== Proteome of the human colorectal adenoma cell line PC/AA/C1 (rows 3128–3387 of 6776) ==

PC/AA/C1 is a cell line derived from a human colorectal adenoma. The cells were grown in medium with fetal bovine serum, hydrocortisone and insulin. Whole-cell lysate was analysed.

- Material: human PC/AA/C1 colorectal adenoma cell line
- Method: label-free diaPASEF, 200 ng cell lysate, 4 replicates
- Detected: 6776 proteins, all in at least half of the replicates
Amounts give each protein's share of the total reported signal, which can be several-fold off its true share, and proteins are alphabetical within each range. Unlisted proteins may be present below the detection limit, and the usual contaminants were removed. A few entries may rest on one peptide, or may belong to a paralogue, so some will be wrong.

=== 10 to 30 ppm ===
- ABCE1, ATP-binding cassette sub-family E member 1 [P61221]
- ADGRE2, Adhesion G protein-coupled receptor E2 [Q9UHX3]
- AK6, Adenylate kinase isoenzyme 6 [Q9Y3D8]
- AMIGO2, Amphoterin-induced protein 2 [Q86SJ2]
- AMPD2, AMP deaminase 2 [Q01433]
- ANKRD22, Ankyrin repeat domain-containing protein 22 [Q5VYY1]
- APOOL, MICOS complex subunit MIC27 [Q6UXV4]
- ARB2A, Cotranscriptional regulator ARB2A [Q8WUF8]
- ARHGEF1, Rho guanine nucleotide exchange factor 1 [Q92888]
- ATAD1, Outer mitochondrial transmembrane helix translocase [Q8NBU5]
- ATF2, Cyclic AMP-dependent transcription factor ATF-2 [P15336]
- ATPAF1, ATP synthase mitochondrial F1 complex assembly factor 1 [Q5TC12]
- B3GAT3, Galactosylgalactosylxylosylprotein 3-beta-glucuronosyltransferase 3 [O94766]
- B4GALT3, Beta-1,4-galactosyltransferase 3 [O60512]
- BIN3, Bridging integrator 3 [Q9NQY0]
- BOP1, Ribosome biogenesis protein BOP1 [Q14137]
- BRMS1, Breast cancer metastasis-suppressor 1 [Q9HCU9]
- BZW1, eIF5-mimic protein 2 [Q7L1Q6]
- BZW2, eIF5-mimic protein 1 [Q9Y6E2]
- C15orf39, Uncharacterized protein C15orf39 [Q6ZRI6]
- C1GALT1, Glycoprotein-N-acetylgalactosamine 3-beta-galactosyltransferase 1 [Q9NS00]
- CAMK2D, Calcium/calmodulin-dependent protein kinase type II subunit delta [Q13557]
- CAPN5, Calpain-5 [O15484]
- CARMIL1, F-actin-uncapping protein LRRC16A [Q5VZK9]
- CCDC25, Coiled-coil domain-containing protein 25 [Q86WR0]
- CCDC43, Coiled-coil domain-containing protein 43 [Q96MW1]
- CCDC51, Mitochondrial potassium channel [Q96ER9]
- CCNK, Cyclin-K [O75909]
- CD99 [H7C2F2]
- CDC42BPA, Serine/threonine-protein kinase MRCK alpha [Q5VT25]
- CDK5RAP3, CDK5 regulatory subunit-associated protein 3 [Q96JB5]
- CELF2, CUGBP Elav-like family member 2 [O95319]
- CEP43, Centrosomal protein 43 [O95684]
- CEP55, Centrosomal protein of 55 kDa [Q53EZ4]
- CERS2, Ceramide synthase 2 [Q96G23]
- CFAP43, Cilia- and flagella-associated protein 43 [Q8NDM7]
- CHMP2B, Charged multivesicular body protein 2b [Q9UQN3]
- CLIC3, Chloride intracellular channel protein 3 [O95833]
- CMTM4, CKLF-like MARVEL transmembrane domain-containing protein 4 [Q8IZR5]
- COPG1, Coatomer subunit gamma-1 [Q9Y678]
- COPS3, COP9 signalosome complex subunit 3 [Q9UNS2]
- CPSF7, Cleavage and polyadenylation specificity factor subunit 7 [Q8N684]
- CSK, Tyrosine-protein kinase CSK [P41240]
- CTH, Cystathionine gamma-lyase [P32929]
- CTPS1, CTP synthase 1 [P17812]
- DAB2IP, Disabled homolog 2-interacting protein [Q5VWQ8]
- DARS2, Aspartate--tRNA ligase, mitochondrial [Q6PI48]
- DAXX, Death domain-associated protein 6 [Q9UER7]
- DHRS7B, Dehydrogenase/reductase SDR family member 7B [Q6IAN0]
- DNAJB6, DnaJ homolog subfamily B member 6 [O75190]
- DOCK7, Dedicator of cytokinesis protein 7 [Q96N67]
- EBAG9, Receptor-binding cancer antigen expressed on SiSo cells [O00559]
- EGLN1, Egl nine homolog 1 [Q9GZT9]
- EHD1, EH domain-containing protein 1 [Q9H4M9]
- ELF3, ETS-related transcription factor Elf-3 [P78545]
- ELK1, ETS domain-containing protein Elk-1 [P19419]
- ENOPH1, Enolase-phosphatase E1 [Q9UHY7]
- ERMP1, Endoplasmic reticulum metallopeptidase 1 [Q7Z2K6]
- FAHD2A, Oxaloacetate tautomerase FAHD2A, mitochondrial [Q96GK7]
- FKBPL, FK506-binding protein-like [Q9UIM3]
- FLNC, Filamin-C [Q14315]
- FMR1, Fragile X messenger ribonucleoprotein 1 [Q06787]
- FOXJ2, Forkhead box protein J2 [Q9P0K8]
- FUNDC2, FUN14 domain-containing protein 2 [Q9BWH2]
- G6PD, Glucose-6-phosphate 1-dehydrogenase [P11413]
- GABARAPL2, Gamma-aminobutyric acid receptor-associated protein-like 2 [P60520]
- GAK, Cyclin-G-associated kinase [O14976]
- GALNT10, Polypeptide N-acetylgalactosaminyltransferase 10 [Q86SR1]
- GAPVD1, GTPase-activating protein and VPS9 domain-containing protein 1 [Q14C86]
- GATD1, Glutamine amidotransferase-like class 1 domain-containing protein 1 [Q8NB37]
- GBA2, Non-lysosomal glucosylceramidase [Q9HCG7]
- GCFC2, Intron Large complex component GCFC2 [P16383]
- GEMIN8, Gem-associated protein 8 [Q9NWZ8]
- GIPC1, PDZ domain-containing protein GIPC1 [O14908]
- GLRX2, Glutaredoxin-2, mitochondrial [Q9NS18]
- GLT8D1, Glycosyltransferase 8 domain-containing protein 1 [Q68CQ7]
- GOLGA7B, Golgin subfamily A member 7B [Q2TAP0]
- GOPC, Golgi-associated PDZ and coiled-coil motif-containing protein [Q9HD26]
- GPATCH1, G patch domain-containing protein 1 [Q9BRR8]
- GPATCH8, G patch domain-containing protein 8 [Q9UKJ3]
- GPC1, Glypican-1 [P35052]
- HEXIM2, Protein HEXIM2 [Q96MH2]
- HNF4A, Hepatocyte nuclear factor 4-alpha [P41235]
- HNRNPUL2, Heterogeneous nuclear ribonucleoprotein U-like protein 2 [Q1KMD3]
- IARS2, Isoleucine--tRNA ligase, mitochondrial [Q9NSE4]
- IGSF8, Immunoglobulin superfamily member 8 [Q969P0]
- ILVBL, 2-hydroxyacyl-CoA lyase 2 [A1L0T0]
- ING5, Inhibitor of growth protein 5 [Q8WYH8]
- ITK, Tyrosine-protein kinase ITK/TSK [Q08881]
- JAK1, Tyrosine-protein kinase JAK1 [P23458]
- KHDRBS3, KH domain-containing, RNA-binding, signal transduction-associated protein 3 [O75525]
- L2HGDH, L-2-hydroxyglutarate dehydrogenase, mitochondrial [Q9H9P8]
- LAS1L, Ribosomal biogenesis protein LAS1L [Q9Y4W2]
- LLPH, Protein LLP homolog [Q9BRT6]
- LY75, Lymphocyte antigen 75 [O60449]
- LYRM2, LYR motif-containing protein 2 [Q9NU23]
- MACC1, Metastasis-associated in colon cancer protein 1 [Q6ZN28]
- MACROH2A1, Core histone macro-H2A.1 [O75367]
- MAP1LC3B2/MAP1LC3B, Microtubule-associated protein 1 light chain 3 beta 2 [A6NCE7]
- MAPRE2, Microtubule-associated protein RP/EB family member 2 [Q15555]
- MARS1, Methionine--tRNA ligase, cytoplasmic [P56192]
- MAZ, Myc-associated zinc finger protein [P56270]
- MCTS1, Malignant T-cell-amplified sequence 1 [Q9ULC4]
- MDC1, Mediator of DNA damage checkpoint protein 1 [Q14676]
- MECOM, Histone-lysine N-methyltransferase MECOM [Q03112]
- MED7, Mediator of RNA polymerase II transcription subunit 7 [O43513]
- MELTF, Melanotransferrin [P08582]
- MET, Hepatocyte growth factor receptor [P08581]
- MFAP3, Microfibril-associated glycoprotein 3 [P55082]
- MGRN1, E3 ubiquitin-protein ligase MGRN1 [O60291]
- Mgu, Uroporphyrinogen-III synthase [P10746]
- MOB4, MOB-like protein phocein [Q9Y3A3]
- MRPL21, Large ribosomal subunit protein bL21m [Q7Z2W9]
- MRPL45, Large ribosomal subunit protein mL45 [Q9BRJ2]
- MRPS24, Small ribosomal subunit protein uS3m [Q96EL2]
- MRPS26, Small ribosomal subunit protein mS26 [Q9BYN8]
- MRPS5, Small ribosomal subunit protein uS5m [P82675]
- MTHFS, 5-formyltetrahydrofolate cyclo-ligase [P49914]
- MX2, Interferon-induced GTP-binding protein Mx2 [P20592]
- MXRA7, Matrix-remodeling-associated protein 7 [P84157]
- MYO1E, Unconventional myosin-Ie [Q12965]
- MYO9B, Unconventional myosin-IXb [Q13459]
- NAA50, N-alpha-acetyltransferase 50 [Q9GZZ1]
- NAGLU, Alpha-N-acetylglucosaminidase [P54802]
- NAPRT, Nicotinate phosphoribosyltransferase [Q6XQN6]
- NCBP1, Nuclear cap-binding protein subunit 1 [Q09161]
- NCKAP1, Nck-associated protein 1 [Q9Y2A7]
- NCR3LG1, Natural cytotoxicity triggering receptor 3 ligand 1 [Q68D85]
- NDRG1, Protein NDRG1 [Q92597]
- NDUFA1, NADH dehydrogenase [ubiquinone] 1 alpha subcomplex subunit 1 [O15239]
- NDUFAF1, Complex I intermediate-associated protein 30, mitochondrial [Q9Y375]
- NECTIN4, Nectin-4 [Q96NY8]
- NEDD4L, E3 ubiquitin-protein ligase NEDD4-like [Q96PU5]
- NELFA, Negative elongation factor A [Q9H3P2]
- NELFCD, Negative elongation factor C/D [Q8IXH7]
- NEO1, Neogenin [Q92859]
- NFKBIE, NF-kappa-B inhibitor epsilon [O00221]
- NFYA, Nuclear transcription factor Y subunit alpha [P23511]
- NHERF2, Na(+)/H(+) exchange regulatory cofactor NHE-RF2 [Q15599]
- NOB1, RNA-binding protein NOB1 [Q9ULX3]
- NOL7, U3 small nucleolar RNA-associated protein NOL7 [Q9UMY1]
- NOL8, Nucleolar protein 8 [Q76FK4]
- NPEPPS, Puromycin-sensitive aminopeptidase [P55786]
- NUBP2, Cytosolic Fe-S cluster assembly factor NUBP2 [Q9Y5Y2]
- PCNX3, Pecanex-like protein 3 [Q9H6A9]
- PDP1, [Pyruvate dehydrogenase [acetyl-transferring]]-phosphatase 1, mitochondrial [Q9P0J1]
- PGAP6, Post-GPI attachment to proteins factor 6 [Q9HCN3]
- PGM2, Phosphopentomutase [Q96G03]
- PHACTR4, Phosphatase and actin regulator 4 [Q8IZ21]
- PI3, Elafin [P19957]
- PIGQ, Phosphatidylinositol N-acetylglucosaminyltransferase subunit Q [Q9BRB3]
- PKP4, Plakophilin-4 [Q99569]
- POGZ, Pogo transposable element with ZNF domain [Q7Z3K3]
- POLD1, DNA polymerase delta catalytic subunit [P28340]
- POLE4, DNA polymerase epsilon subunit 4 [Q9NR33]
- POLR2H, DNA-directed RNA polymerases I, II, and III subunit RPABC3 [P52434]
- POLR3D, DNA-directed RNA polymerase III subunit RPC4 [P05423]
- PPAT, Amidophosphoribosyltransferase [Q06203]
- PPME1, Protein phosphatase methylesterase 1 [Q9Y570]
- PPP1R10, Serine/threonine-protein phosphatase 1 regulatory subunit 10 [Q96QC0]
- PPP1R14B, Protein phosphatase 1 regulatory subunit 14B [Q96C90]
- PPP2CB, Serine/threonine-protein phosphatase 2A catalytic subunit beta isoform [P62714]
- PPP4C, Serine/threonine-protein phosphatase 4 catalytic subunit [P60510]
- PRAG1, Inactive tyrosine-protein kinase PRAG1 [Q86YV5]
- PRKRIP1, PRKR-interacting protein 1 [Q9H875]
- PROCR, Endothelial protein C receptor [Q9UNN8]
- PRPF8, Pre-mRNA-processing-splicing factor 8 [Q6P2Q9]
- PSMA2, Proteasome subunit alpha type-2 [P25787]
- PSMG4, Proteasome assembly chaperone 4 [Q5JS54]
- PTPN9, Tyrosine-protein phosphatase non-receptor type 9 [P43378]
- PTPRG, Receptor-type tyrosine-protein phosphatase gamma [P23470]
- PTRH1, Peptidyl-tRNA hydrolase [Q86Y79]
- PTRH2, Peptidyl-tRNA hydrolase 2, mitochondrial [Q9Y3E5]
- RAB11FIP5, Rab11 family-interacting protein 5 [A0A1B0GTL5]
- RAB27A, Ras-related protein Rab-27A [P51159]
- RAB33B, Ras-related protein Rab-33B [Q9H082]
- RABL6, Rab-like protein 6 [Q3YEC7]
- RACGAP1, Rac GTPase-activating protein 1 [Q9H0H5]
- RAE1, mRNA export factor RAE1 [P78406]
- RANGRF, Ran guanine nucleotide release factor [Q9HD47]
- RBM12, RNA-binding protein 12 [Q9NTZ6]
- RBM25, RNA-binding protein 25 [P49756]
- RBM27, RNA-binding protein 27 [Q9P2N5]
- RBM6, RNA-binding protein 6 [P78332]
- RDM1, RAD52 motif-containing protein 1 [Q8NG50]
- RGS3, Regulator of G-protein signaling 3 [P49796]
- RIF1, Telomere-associated protein RIF1 [Q5UIP0]
- RIPK3, Receptor-interacting serine/threonine-protein kinase 3 [Q9Y572]
- RNF40, E3 ubiquitin-protein ligase BRE1B [O75150]
- ROCK2, Rho-associated protein kinase 2 [O75116]
- RRM2, Ribonucleoside-diphosphate reductase subunit M2 [P31350]
- RWDD1, RWD domain-containing protein 1 [Q9H446]
- SEMA4B, Semaphorin-4B [Q9NPR2]
- SEPTIN8, Septin-8 [Q92599]
- SH3GLB2, Endophilin-B2 [Q9NR46]
- SHB, SH2 domain-containing adapter protein B [Q15464]
- SKA2, Spindle and kinetochore-associated protein 2 [Q8WVK7]
- SLC12A6, Solute carrier family 12 member 6 [Q9UHW9]
- SLC25A22, Mitochondrial glutamate carrier 1 [Q9H936]
- SLC25A3, Solute carrier family 25 member 3 [Q00325]
- SLC27A2, Long-chain fatty acid transport protein 2 [O14975]
- SLC4A1AP, Kanadaptin [Q9BWU0]
- SLC5A6, Sodium-dependent multivitamin transporter [Q9Y289]
- SLK, STE20-like serine/threonine-protein kinase [Q9H2G2]
- SMAP1, Stromal membrane-associated protein 1 [Q8IYB5]
- SMIM8, Small integral membrane protein 8 [Q96KF7]
- SNRPD1, Small nuclear ribonucleoprotein Sm D1 [P62314]
- SNW1, SNW domain-containing protein 1 [Q13573]
- SPC24, Kinetochore protein Spc24 [Q8NBT2]
- SPPL2B, Signal peptide peptidase-like 2B [Q8TCT7]
- STAP2, Signal-transducing adaptor protein 2 [Q9UGK3]
- STX2, Syntaxin-2 [P32856]
- SURF2, Surfeit locus protein 2 [Q15527]
- SYF2, Pre-mRNA-splicing factor SYF2 [O95926]
- TAF6, Transcription initiation factor TFIID subunit 6 [P49848]
- TAF8, Transcription initiation factor TFIID subunit 8 [Q7Z7C8]
- TFE3, Transcription factor E3 [P19532]
- TFF1, Trefoil factor 1 [P04155]
- TGFBR2, TGF-beta receptor type-2 [P37173]
- TGIF1, Homeobox protein TGIF1 [Q15583]
- THEM4, Acyl-coenzyme A thioesterase THEM4 [Q5T1C6]
- TIMM29, Mitochondrial import inner membrane translocase subunit Tim29 [Q9BSF4]
- TIPIN, TIMELESS-interacting protein [Q9BVW5]
- TKFC, Triokinase/FMN cyclase [Q3LXA3]
- TLN2, Talin-2 [Q9Y4G6]
- TMCC1, Transmembrane and coiled-coil domains protein 1 [O94876]
- TMCO1, Calcium load-activated calcium channel [Q9UM00]
- TMEM126A, Transmembrane protein 126A [Q9H061]
- TMEM192, Transmembrane protein 192 [Q8IY95]
- TMEM59, Transmembrane protein 59 [Q9BXS4]
- TNFRSF19, Tumor necrosis factor receptor superfamily member 19 [Q9NS68]
- TOB1, Protein Tob1 [P50616]
- TOP1, DNA topoisomerase 1 [P11387]
- TOR2A, Torsin-2A [Q5JU69]
- TPRKB, EKC/KEOPS complex subunit TPRKB [Q9Y3C4]
- TRAPPC2L, Trafficking protein particle complex subunit 2-like protein [Q9UL33]
- TRIM24, Transcription intermediary factor 1-alpha [O15164]
- TSPAN14, Tetraspanin-14 [Q8NG11]
- TXNIP, Thioredoxin-interacting protein [Q9H3M7]
- UBA6, Ubiquitin-like modifier-activating enzyme 6 [A0AVT1]
- UBE2E3/UBE2E2, Ubiquitin-conjugating enzyme E2 E3 [Q969T4]
- UBL7, Ubiquitin-like protein 7 [Q96S82]
- UBXN4, UBX domain-containing protein 4 [Q92575]
- ULBP2, UL16-binding protein 2 [Q9BZM5]
- UNG, Uracil-DNA glycosylase [P13051]
- USP14, Ubiquitin carboxyl-terminal hydrolase 14 [P54578]
- VAMP4, Vesicle-associated membrane protein 4 [O75379]
- VILL, Villin-like protein [O15195]
- VLDLR, Very low-density lipoprotein receptor [P98155]
- VSIG10, V-set and immunoglobulin domain-containing protein 10 [Q8N0Z9]
- VTI1A, Vesicle transport through interaction with t-SNAREs homolog 1A [Q96AJ9]
- VTI1B, Vesicle transport through interaction with t-SNAREs homolog 1B [Q9UEU0]
- WASL, Actin nucleation-promoting factor WASL [O00401]
- WDR5, WD repeat-containing protein 5 [P61964]
- WDR74, WD repeat-containing protein 74 [Q6RFH5]
- YAE1, Protein YAE1 homolog [Q9NRH1]
- YARS2, Tyrosine--tRNA ligase, mitochondrial [Q9Y2Z4]
- ZMAT3, Zinc finger matrin-type protein 3 [Q9HA38]
- ZNF787, Zinc finger protein 787 [Q6DD87]
- ZNF8, Zinc finger protein 8 [P17098]